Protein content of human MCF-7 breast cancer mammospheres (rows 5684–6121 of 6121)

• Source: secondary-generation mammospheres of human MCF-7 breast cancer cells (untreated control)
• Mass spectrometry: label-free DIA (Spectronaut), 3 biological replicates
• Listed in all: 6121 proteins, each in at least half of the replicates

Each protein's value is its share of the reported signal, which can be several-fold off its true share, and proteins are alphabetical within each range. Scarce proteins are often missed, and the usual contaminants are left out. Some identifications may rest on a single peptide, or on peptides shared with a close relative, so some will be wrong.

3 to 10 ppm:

| Gene | Protein name |
| --- | --- |
| AMD1 | S-adenosylmethionine decarboxylase proenzyme |
| ANAPC5 | Anaphase-promoting complex subunit 5 |
| ARMC7 | Armadillo repeat-containing protein 7 |
| BRAF | Serine/threonine-protein kinase B-raf |
| CBR4 | 3-oxoacyl-[acyl-carrier-protein] reductase |
| CDC42BPA | Serine/threonine-protein kinase MRCK alpha |
| CDK10 | Cyclin-dependent kinase 10 |
| CLOCK | Circadian locomoter output cycles protein kaput |
| CWF19L2 | CWF19-like protein 2 |
| DAB2IP | Disabled homolog 2-interacting protein |
| EGFL7 | Epidermal growth factor-like protein 7 |
| FAM53C | Protein FAM53C |
| FBXO28 | F-box only protein 28 |
| GK/GK3 | Glycerol kinase |
| GLIPR2 | Golgi-associated plant pathogenesis-related protein 1 |
| HEXA | Beta-hexosaminidase subunit alpha |
| IL13RA1 | Interleukin-13 receptor subunit alpha-1 |
| ING2 | Inhibitor of growth protein 2 |
| IRX3 | Iroquois-class homeodomain protein IRX-3 |
| ITGA6 | Integrin alpha-6 |
| ITGAL | Integrin alpha-L |
| JMJD7 | Bifunctional peptidase and (3S)-lysyl hydroxylase JMJD7 |
| KCNAB2 | Voltage-gated potassium channel subunit beta-2 |
| KCNK2 | Potassium channel subfamily K member 2 |
| KLRG2 | Killer cell lectin-like receptor subfamily G member 2 |
| LRP1 | Prolow-density lipoprotein receptor-related protein 1 |
| NISCH | Nischarin |
| NLRP2 | NACHT, LRR and PYD domains-containing protein 2 |
| NPNT | Nephronectin |
| NTAN1 | Protein N-terminal asparagine amidohydrolase |
| OGFRL1 | Opioid growth factor receptor-like protein 1 |
| PDE8A | High affinity cAMP-specific and IBMX-insensitive 3',5'-cyclic phosphodiesterase 8A |
| PSMB9 | Proteasome subunit beta type-9 |
| RASA3 | Ras GTPase-activating protein 3 |
| REST | RE1-silencing transcription factor |
| RND3 | Rho-related GTP-binding protein RhoE |
| RNF168 | E3 ubiquitin-protein ligase RNF168 |
| S100A4 | Protein S100-A4 |
| SMAGP | Small cell adhesion glycoprotein |
| SP100 | Nuclear autoantigen Sp-100 |
| SPIN3 | Spindlin-3 |
| STAG1 | Cohesin subunit SA-1 |
| STARD13 | StAR-related lipid transfer protein 13 |
| STARD4 | StAR-related lipid transfer protein 4 |
| TNRC6A | Trinucleotide repeat-containing gene 6A protein |
| TRPC4AP | Short transient receptor potential channel 4-associated protein |
| UHRF2 | E3 ubiquitin-protein ligase UHRF2 |
| USP42 | Ubiquitin carboxyl-terminal hydrolase 42 |
| ZFHX3 | Zinc finger homeobox protein 3 |
| ZNF275 | Zinc finger protein 275 |
| ZNF3 | Zinc finger protein 3 |
| ZNF708 | Zinc finger protein 708 |

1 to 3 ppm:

| Gene name | Protein name |
| --- | --- |
| A0A2R8Y4P6 | Uncharacterized protein |
| ABCA3 | Phospholipid-transporting ATPase ABCA3 |
| ACAD10 | Acyl-CoA dehydrogenase family member 10 |
| ACAD11 | Acyl-CoA dehydrogenase family member 11 |
| ADNP2 | Activity-dependent neuroprotector homeobox protein 2 |
| ADPRM | Manganese-dependent ADP-ribose/CDP-alcohol diphosphatase |
| AGTPBP1 | Cytosolic carboxypeptidase 1 |
| ALS2 | Alsin |
| ANKRD13D | Ankyrin repeat domain-containing protein 13D |
| ANKRD16 | Ankyrin repeat domain-containing protein 16 |
| ANKRD44 | Serine/threonine-protein phosphatase 6 regulatory ankyrin repeat subunit B |
| ANO3 | Anoctamin-3 |
| ANTXR1 | Anthrax toxin receptor 1 |
| ANXA1 | Annexin A1 |
| AP1M2 | AP-1 complex subunit mu-2 |
| AP1S2 | AP complex subunit sigma |
| AP5Z1 | AP-5 complex subunit zeta-1 |
| APC | Adenomatous polyposis coli protein |
| APOBEC3F | DNA dC->dU-editing enzyme APOBEC-3F |
| ARHGEF18 | Rho guanine nucleotide exchange factor 18 |
| ARHGEF28 | Rho guanine nucleotide exchange factor 28 |
| ARID4B | AT-rich interactive domain-containing protein 4B |
| ARMC5 | Armadillo repeat-containing protein 5 |
| ARV1 | Protein ARV1 |
| ASB1 | Ankyrin repeat and SOCS box protein 1 |
| ASB9 | Ankyrin repeat and SOCS box protein 9 |
| ASNSD1 | Asparagine synthetase domain-containing protein 1 |
| ASTE1 | Single-strand DNA endonuclease ASTE1 |
| ATM | Serine-protein kinase ATM |
| ATXN7L2 | Ataxin-7-like protein 2 |
| B3GALT5 | Beta-1,3-galactosyltransferase 5 |
| B3GLCT | Beta-1,3-glucosyltransferase |
| BCAR3 | Breast cancer anti-estrogen resistance protein 3 |
| BCDIN3D | RNA 5'-monophosphate methyltransferase |
| BCKDK | Branched-chain alpha-ketoacid dehydrogenase kinase |
| BNIP2 | BCL2/adenovirus E1B 19 kDa protein-interacting protein 2 |
| C19orf53 | Leydig cell tumor 10 kDa protein homolog |
| C1GALT1C1 | C1GALT1-specific chaperone 1 |
| C6orf120 | UPF0669 protein C6orf120 |
| CADM1 | Cell adhesion molecule 1 |
| CAMP | Cathelicidin antimicrobial peptide |
| CAND2 | Cullin-associated NEDD8-dissociated protein 2 |
| CAPN15 | Calpain-15 |
| CARS2 | Probable cysteine--tRNA ligase, mitochondrial |
| CBX6 | Chromobox protein homolog 6 |
| CCNA2 | Cyclin-A2 |
| CCNL2 | Cyclin-L2 |
| CDC7 | Cell division cycle 7-related protein kinase |
| CDK4 | Cyclin-dependent kinase 4 |
| CDK7 | Cyclin-dependent kinase 7 |
| CDK8 | Cyclin-dependent kinase 8 |
| CENPC | Centromere protein C |
| CENPE | Centromere-associated protein E |
| CENPP | Centromere protein P |
| CENPV | Centromere protein V |
| CEP78 | Centrosomal protein of 78 kDa |
| CHD2 | Chromodomain-helicase-DNA-binding protein 2 |
| CHN1 | N-chimaerin |
| CHRM1 | Muscarinic acetylcholine receptor M1 |
| CHSY1 | Chondroitin sulfate synthase 1 |
| CLDN7 | Claudin-7 |
| CLK2 | Dual specificity protein kinase CLK2 |
| CLK4 | Dual specificity protein kinase CLK4 |
| CLYBL | Citramalyl-CoA lyase, mitochondrial |
| CMSS1 | Protein CMSS1 |
| CNK3/IPCEF1/CNKSR3 | CNK3/IPCEF1 fusion protein |
| CNTRL | Centriolin |
| COL18A1 | Collagen alpha-1(XVIII) chain |
| CPLANE1 | Ciliogenesis and planar polarity effector 1 |
| CSNK1G3 | Casein kinase I isoform gamma-3 |
| CTNNAL1 | Alpha-catulin |
| CXCR4 | C-X-C chemokine receptor type 4 |
| CYBRD1 | Plasma membrane ascorbate-dependent reductase CYBRD1 |
| DDX10 | Probable ATP-dependent RNA helicase DDX10 |
| DFFB | DNA fragmentation factor subunit beta |
| DNAJC12 | DnaJ homolog subfamily C member 12 |
| DPH7 | Diphthine methyltransferase |
| DUSP4 | Dual specificity protein phosphatase 4 |
| DYNC2H1 | Cytoplasmic dynein 2 heavy chain 1 |
| E2F3 | Transcription factor E2F3 |
| EDARADD | Ectodysplasin-A receptor-associated adapter protein |
| EDEM1 | ER degradation-enhancing alpha-mannosidase-like protein 1 |
| EFEMP1 | EGF-containing fibulin-like extracellular matrix protein 1 |
| EIF1B | Eukaryotic translation initiation factor 1b |
| EIF2AK1 | Eukaryotic translation initiation factor 2-alpha kinase 1 |
| EMC10 | ER membrane protein complex subunit 10 |
| EMC9 | ER membrane protein complex subunit 9 |
| ENOX2 | Ecto-NOX disulfide-thiol exchanger 2 |
| ENPP7/ENPP4 | Ectonucleotide pyrophosphatase/phosphodiesterase family member 7 |
| EOGT | EGF domain-specific O-linked N-acetylglucosamine transferase |
| EOLA1/EOLA2 | Protein EOLA1 |
| ERCC6 | DNA excision repair protein ERCC-6 |
| ERCC8 | DNA excision repair protein ERCC-8 |
| ERICH1 | Glutamate-rich protein 1 |
| FAM111B | Serine protease FAM111B |
| FAM118A | Protein FAM118A |
| FAM25A/FAM25C/FAM25G | Protein FAM25A |
| FAS | Tumor necrosis factor receptor superfamily member 6 |
| FASTKD3 | FAST kinase domain-containing protein 3, mitochondrial |
| FAT1 | Protocadherin Fat 1 |
| FBH1 | F-box DNA helicase 1 |
| FBXL8 | F-box/LRR-repeat protein 8 |
| FBXW4 | F-box/WD repeat-containing protein 4 |
| FMNL1 | Formin-like protein 1 |
| FNTB | Protein farnesyltransferase subunit beta |
| FOLH1 | Glutamate carboxypeptidase 2 |
| FRY | Protein furry homolog |
| FSTL5 | Follistatin-related protein 5 |
| FZD7 | Frizzled-7 |
| GALNT1 | Polypeptide N-acetylgalactosaminyltransferase 1 |
| GBA2 | Non-lysosomal glucosylceramidase |
| GBP1/GBP2 | Guanylate-binding protein 1 |
| GCNT1 | Beta-1,3-galactosyl-O-glycosyl-glycoprotein beta-1,6-N-acetylglucosaminyltransferase |
| GEN1 | Flap endonuclease GEN homolog 1 |
| GGT3P/GGTLC3/GGT1/… | Putative glutathione hydrolase 3 proenzyme |
| GK2 | Glycerol kinase 2 |
| GLB1L2 | Beta-galactosidase-1-like protein 2 |
| GLS2 | Glutaminase liver isoform, mitochondrial |
| GMPR2 | GMP reductase 2 |
| GNE | Bifunctional UDP-N-acetylglucosamine 2-epimerase/N-acetylmannosamine kinase |
| GRAMD1A | Protein Aster-A |
| GTPBP2 | GTP-binding protein 2 |
| H2AC20/H2AC18 | Histone H2A type 2-C |
| H3-3B | Histone H3.3 |
| HDAC7 | Histone deacetylase 7 |
| HEATR1 | HEAT repeat-containing protein 1 |
| HECA | Headcase protein homolog |
| HIGD1A | HIG1 domain family member 1A, mitochondrial |
| HIGD2A | HIG1 domain family member 2A, mitochondrial |
| HMCN1 | Hemicentin-1 |
| HMMR | Hyaluronan mediated motility receptor |
| HMOX2 | Heme oxygenase (biliverdin-producing) |
| HNRNPH1 | Heterogeneous nuclear ribonucleoprotein H |
| HS6ST2 | Heparan-sulfate 6-O-sulfotransferase 2 |
| HSD11B2 | 11-beta-hydroxysteroid dehydrogenase type 2 |
| IBTK | Inhibitor of Bruton tyrosine kinase |
| IFRD2 | Interferon-related developmental regulator 2 |
| IFT70B | Intraflagellar transport protein 70B |
| ING4 | Inhibitor of growth protein 4 |
| ITM2C | Integral membrane protein 2C |
| ITPKC | Inositol-trisphosphate 3-kinase C |
| JPH1 | Junctophilin-1 |
| KANK1 | KN motif and ankyrin repeat domain-containing protein 1 |
| KANSL3 | KAT8 regulatory NSL complex subunit 3 |
| KATNB1 | Katanin p80 WD40 repeat-containing subunit B1 |
| KCNN4 | Intermediate conductance calcium-activated potassium channel protein 4 |
| KDELR2 | ER lumen protein-retaining receptor 2 |
| KDM8 | Bifunctional peptidase and arginyl-hydroxylase JMJD5 |
| KHNYN | Protein KHNYN |
| KICS2 | KICSTOR subunit 2 |
| KIF12 | Kinesin-like protein KIF12 |
| KIF18B/KIF18A | Kinesin-like protein KIF18B |
| KLC1 | Kinesin light chain |
| KNL1 | Outer kinetochore KNL1 complex subunit KNL1 |
| KRT18 | Keratin, type I cytoskeletal 18 |
| LFNG | Beta-1,3-N-acetylglucosaminyltransferase lunatic fringe |
| LIMK1 | LIM domain kinase 1 |
| LNX1 | E3 ubiquitin-protein ligase LNX |
| LONRF3 | LON peptidase N-terminal domain and RING finger protein 3 |
| LPAR1 | Lysophosphatidic acid receptor 1 |
| LRP2 | Low-density lipoprotein receptor-related protein 2 |
| LRR1 | Leucine-rich repeat protein 1 |
| LRRC42 | Leucine-rich repeat-containing protein 42 |
| MALT1 | Mucosa-associated lymphoid tissue lymphoma translocation protein 1 |
| MAOB | Amine oxidase [flavin-containing] B |
| MAP6D1 | MAP6 domain-containing protein 1 |
| MAP7D3 | MAP7 domain-containing protein 3 |
| MAPKAPK3 | MAP kinase-activated protein kinase 3 |
| MARK3 | Non-specific serine/threonine protein kinase |
| MARVELD3 | MARVEL domain-containing protein 3 |
| MAST3 | Microtubule-associated serine/threonine-protein kinase 3 |
| MBNL2 | Muscleblind-like protein 2 |
| MDM4 | Protein Mdm4 |
| MED13L | Mediator of RNA polymerase II transcription subunit 13-like |
| MFSD9 | Major facilitator superfamily domain-containing protein 9 |
| MID2 | Probable E3 ubiquitin-protein ligase MID2 |
| MIGA1 | Mitoguardin 1 |
| MLX | Max-like protein X |
| MMS19 | MMS19 nucleotide excision repair protein homolog |
| MOGS | Mannosyl-oligosaccharide glucosidase |
| MPDZ | Multiple PDZ domain protein |
| MRPL27 | Large ribosomal subunit protein bL27m |
| MRPS18C | Small ribosomal subunit protein bS18m |
| MSANTD2 | Myb/SANT-like DNA-binding domain-containing protein 2 |
| MT1F | Metallothionein-1F |
| MTF2 | Metal-response element-binding transcription factor 2 |
| MTG2 | Mitochondrial ribosome-associated GTPase 2 |
| MTHFS | 5-formyltetrahydrofolate cyclo-ligase |
| MTLN | Mitoregulin |
| MTMR4 | Phosphatidylinositol-3,5-bisphosphate 3-phosphatase MTMR4 |
| MYO10 | Unconventional myosin-X |
| MZT2B | Mitotic-spindle organizing protein 2B |
| NEDD8 | Ubiquitin-like protein NEDD8 |
| NOXA1 | NADPH oxidase activator 1 |
| NPRL2 | GATOR1 complex protein NPRL2 |
| NRP1 | Neuropilin-1 |
| NSRP1 | Nuclear speckle splicing regulatory protein 1 |
| NUDT7 | Peroxisomal coenzyme A diphosphatase NUDT7 |
| NXT2 | NTF2-related export protein 2 |
| ORC1 | Origin recognition complex subunit 1 |
| OTX1 | Homeobox protein OTX1 |
| OXCT1 | Succinyl-CoA:3-ketoacid coenzyme A transferase 1, mitochondrial |
| PACC1 | Proton-activated chloride channel |
| PAH | Phenylalanine-4-hydroxylase |
| PAIP2 | Polyadenylate-binding protein-interacting protein 2 |
| PAOX | Peroxisomal N(1)-acetyl-spermine/spermidine oxidase |
| PARVA | Alpha-parvin |
| PARVB | Beta-parvin |
| PCGF2 | Polycomb group RING finger protein 2 |
| PCNX2 | Pecanex-like protein |
| PHLDB1 | Pleckstrin homology-like domain family B member 1 |
| PHLPP1 | PH domain leucine-rich repeat-containing protein phosphatase 1 |
| PHRF1 | PHD and RING finger domain-containing protein 1 |
| PIGW | Glucosaminyl-phosphatidylinositol-acyltransferase PIGW |
| PIK3CA | Phosphatidylinositol 4,5-bisphosphate 3-kinase catalytic subunit alpha isoform |
| PJA2 | E3 ubiquitin-protein ligase Praja-2 |
| PKMYT1 | Membrane-associated tyrosine- and threonine-specific cdc2-inhibitory kinase |
| PLAUR | Urokinase plasminogen activator surface receptor |
| PLD2 | Phospholipase D2 |
| PLEKHS1 | Pleckstrin homology domain-containing family S member 1 |
| PLEKHS1 | Pleckstrin homology domain-containing family S member 1 |
| POM121C | Nuclear envelope pore membrane protein POM 121C |
| PPAN | Suppressor of SWI4 1 homolog |
| PPDPF | Pancreatic progenitor cell differentiation and proliferation factor |
| PPM1D | Protein phosphatase 1D |
| PRCC | Proline-rich protein PRCC |
| PRKD3 | Serine/threonine-protein kinase D3 |
| PTBP2 | Polypyrimidine tract-binding protein 2 |
| PTCD2 | Pentatricopeptide repeat-containing protein 2, mitochondrial |
| RAB9B | Ras-related protein Rab-9B |
| RALGAPA2 | Ral GTPase-activating protein subunit alpha-2 |
| RAPGEF1 | Rap guanine nucleotide exchange factor 1 |
| RBBP7 | Histone-binding protein RBBP7 |
| RBL1 | Retinoblastoma-like protein 1 |
| RC3H1 | Roquin-1 |
| RCC1 | Regulator of chromosome condensation |
| REPIN1 | DNA-binding protein REPIN1 |
| RERE | Arginine-glutamic acid dipeptide repeats protein |
| RFNG | Beta-1,3-N-acetylglucosaminyltransferase radical fringe |
| RGL3 | Ral guanine nucleotide dissociation stimulator-like 3 |
| RGPD5 | RANBP2-like and GRIP domain-containing protein 5/6 |
| RGS12 | Regulator of G-protein signaling 12 |
| RGS6 | Regulator of G-protein signaling 6 |
| RHOT1 | Mitochondrial Rho GTPase |
| RILP | Rab-interacting lysosomal protein |
| RILPL2 | RILP-like protein 2 |
| RIT1 | GTP-binding protein Rit1 |
| RMI1 | RecQ-mediated genome instability protein 1 |
| RNF13 | E3 ubiquitin-protein ligase RNF13 |
| RNF220 | E3 ubiquitin-protein ligase RNF220 |
| RPAP2 | Putative RNA polymerase II subunit B1 CTD phosphatase RPAP2 |
| RPL28 | Large ribosomal subunit protein eL28 |
| RPS2 | 40S ribosomal protein S2 |
| RRAS2 | Ras-related protein R-Ras2 |
| RSPRY1 | RING finger and SPRY domain-containing protein 1 |
| RTL9 | Retrotransposon Gag-like protein 9 |
| RWDD2B | RWD domain-containing protein 2B |
| S100A1 | Protein S100-A1 |
| SCAI | Protein SCAI |
| SCARB1 | SCARB1 protein |
| SDHAF1 | Succinate dehydrogenase assembly factor 1, mitochondrial |
| SERGEF | Secretion-regulating guanine nucleotide exchange factor |
| SERPINB6 | Serpin B6 |
| SESN2 | Sestrin-2 |
| SESTD1 | SEC14 domain and spectrin repeat-containing protein 1 |
| SETDB1 | Histone-lysine N-methyltransferase SETDB1 |
| SH2D4A | SH2 domain-containing protein 4A |
| SH3KBP1 | SH3 domain-containing kinase-binding protein 1 |
| SHROOM3 | Protein Shroom3 |
| SIMC1 | SUMO-interacting motif-containing protein 1 |
| SIX5 | Homeobox protein SIX5 |
| SKOR1 | SKI family transcriptional corepressor 1 |
| SLC22A23 | Solute carrier family 22 member 23 |
| SLC22A4 | Solute carrier family 22 member 4 |
| SLC23A2 | Solute carrier family 23 member 2 |
| SLC25A11 | Mitochondrial 2-oxoglutarate/malate carrier protein |
| SLC25A18 | Mitochondrial glutamate carrier 2 |
| SLC25A4 | ADP/ATP translocase 1 |
| SLC25A42 | Mitochondrial coenzyme A transporter SLC25A42 |
| SLC29A2 | Equilibrative nucleoside transporter 2 |
| SLC29A3 | Equilibrative nucleoside transporter 3 |
| SLC35F2 | Solute carrier family 35 member F2 |
| SLC6A14 | Sodium- and chloride-dependent neutral and basic amino acid transporter B(0+) |
| SLX4IP | Protein SLX4IP |
| SMURF2 | E3 ubiquitin-protein ligase SMURF2 |
| SNAPC1 | snRNA-activating protein complex subunit 1 |
| SNRNP35 | U11/U12 small nuclear ribonucleoprotein 35 kDa protein |
| SNX25 | Sorting nexin-25 |
| SPECC1L | Cytospin-A |
| SPEN | Msx2-interacting protein |
| SPRED2 | Sprouty-related, EVH1 domain-containing protein 2 |
| SPRY4 | Protein sprouty homolog 4 |
| SRGAP3 | SLIT-ROBO Rho GTPase-activating protein 3 |
| SRSF6 | Serine/arginine-rich splicing factor 6 |
| ST3GAL4 | CMP-N-acetylneuraminate-beta-galactosamide-alpha-2,3-sialyltransferase 4 |
| STAG2 | Cohesin subunit SA-2 |
| STC1 | Stanniocalcin-1 |
| STK16 | Serine/threonine-protein kinase 16 |
| SVEP1 | Sushi, von Willebrand factor type A, EGF and pentraxin domain-containing protein 1 |
| SWAP70 | Switch-associated protein 70 |
| SYNE3 | Nesprin-3 |
| TAF1B | TATA box-binding protein-associated factor RNA polymerase I subunit B |
| TANC2 | Protein TANC2 |
| TANGO6 | Transport and Golgi organization protein 6 homolog |
| TBC1D14 | TBC1 domain family member 14 |
| TBCK | TBC domain-containing protein kinase-like protein |
| TERF1 | Telomeric repeat-binding factor 1 |
| TEX30 | Testis-expressed protein 30 |
| TFAP2A | Transcription factor AP-2-alpha |
| TFDP1 | Transcription factor Dp-1 |
| TGM2 | Protein-glutamine gamma-glutamyltransferase 2 |
| THEM4 | Acyl-coenzyme A thioesterase THEM4 |
| THNSL2 | Threonine synthase-like 2 |
| TIAM1 | Rho guanine nucleotide exchange factor TIAM1 |
| TMC4 | Voltage-gated chloride channel TMC4 |
| TMCO6 | Transmembrane and coiled-coil domain-containing protein 6 |
| TMED7 | Transmembrane emp24 domain-containing protein 7 |
| TMEM165 | Putative divalent cation/proton antiporter TMEM165 |
| TMEM39A | Transmembrane protein 39A |
| TNFRSF10A | Tumor necrosis factor receptor superfamily member 10A |
| TNRC6B | Trinucleotide repeat-containing gene 6B protein |
| TPCN1 | Two pore channel protein 1 |
| TRAIP | E3 ubiquitin-protein ligase TRAIP |
| TRAPPC9 | Trafficking protein particle complex subunit 9 |
| TREX1 | Three-prime repair exonuclease 1 |
| TRIM13 | E3 ubiquitin-protein ligase TRIM13 |
| TRIM44 | Tripartite motif-containing protein 44 |
| TRMU | Mitochondrial tRNA-specific 2-thiouridylase 1 |
| TRUB2 | Pseudouridylate synthase TRUB2, mitochondrial |
| TSPYL2 | Testis-specific Y-encoded-like protein 2 |
| TTC12 | Tetratricopeptide repeat protein 12 |
| TYW3 | tRNA wybutosine-synthesizing protein 3 homolog |
| UBALD1 | UBA-like domain-containing protein 1 |
| UBE3D | E3 ubiquitin-protein ligase E3D |
| UBXN6 | UBX domain-containing protein 6 |
| UGCG | Ceramide glucosyltransferase |
| UNC13D | Protein unc-13 homolog D |
| VDR | Vitamin D3 receptor |
| VLDLR | Very low-density lipoprotein receptor |
| VPS26C | Vacuolar protein sorting-associated protein 26C |
| VWDE | von Willebrand factor D and EGF domain-containing protein |
| WDFY3 | WD repeat and FYVE domain-containing protein 3 |
| WDR74 | WD repeat-containing protein 74 |
| YEATS2 | YEATS domain-containing protein 2 |
| ZBED1 | E3 SUMO-protein ligase ZBED1 |
| ZC3H7A | Zinc finger CCCH domain-containing protein 7A |
| ZC3HAV1L | Zinc finger CCCH-type antiviral protein 1-like |
| ZFP3 | Zinc finger protein 3 homolog |
| ZMYM1 | Zinc finger MYM-type protein 1 |
| ZNF121 | Zinc finger protein 121 |
| ZNF143 | Zinc finger protein 143 |
| ZNF146 | Zinc finger protein OZF |
| ZNF277 | Zinc finger protein 277 |
| ZNF330 | Zinc finger protein 330 |
| ZNF417/ZNF587 | Zinc finger protein 417 |
| ZNF467 | Zinc finger protein 467 |
| ZNF552 | Zinc finger protein 552 |

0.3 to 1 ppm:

| Gene | Name |
| --- | --- |
| ADGRL1 | Adhesion G protein-coupled receptor L1 |
| ANKZF1 | tRNA endonuclease ANKZF1 |
| AP1S1 | AP-1 complex subunit sigma-1A |
| ATAT1 | Alpha-tubulin N-acetyltransferase 1 |
| CEP43 | Centrosomal protein 43 |
| CIZ1 | Cip1-interacting zinc finger protein |
| CXCR1 | C-X-C chemokine receptor type 1 |
| DSTYK | Dual serine/threonine and tyrosine protein kinase |
| EPC2 | Enhancer of polycomb homolog 2 |
| GPR155 | Lysosomal cholesterol signaling protein |
| KIF26A | Kinesin-like protein KIF26A |
| MAD2L1BP | MAD2L1-binding protein |
| MKNK1 | MAP kinase-interacting serine/threonine-protein kinase 1 |
| MLLT11 | Protein AF1q |
| MOB2 | MOB kinase activator 2 |
| MON1A | Vacuolar fusion protein MON1 homolog A |
| NACC2 | Nucleus accumbens-associated protein 2 |
| NAPEPLD | N-acyl-phosphatidylethanolamine-hydrolyzing phospholipase D |
| NRF1 | Nuclear respiratory factor 1 |
| PARP2 | Poly [ADP-ribose] polymerase 2 |
| PDCD2 | Programmed cell death protein 2 |
| PHF14 | PHD finger protein 14 |
| PPP2R3C | Serine/threonine-protein phosphatase 2A regulatory subunit B'' subunit gamma |
| RALY | RNA-binding protein Raly |
| RLF | Zinc finger protein Rlf |
| TPK1 | Thiamine pyrophosphokinase 1 |
| TWSG1 | Twisted gastrulation protein homolog 1 |
| WDFY4 | WD repeat- and FYVE domain-containing protein 4 |

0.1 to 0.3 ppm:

| Symbol | Protein name |
| --- | --- |
| SNX14 | Sorting nexin-14 |